== ACAT1 – Acetyl-CoA acetyltransferase 1 in Chlorocebus sabaeus ==

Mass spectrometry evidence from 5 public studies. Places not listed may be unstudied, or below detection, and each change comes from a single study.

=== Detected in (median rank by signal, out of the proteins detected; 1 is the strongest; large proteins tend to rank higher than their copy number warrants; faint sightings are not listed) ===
• COS-7 cells  #1300 of 7900 (1 study)
• Vero E6 cells (Chlorocebus sabaeus with Severe acute respiratory syndrome coronavirus 2)  #1200 of 4300 (4 studies, 770 to 2600)
• Vero E6 cells  #1600 of 6100 (1 study)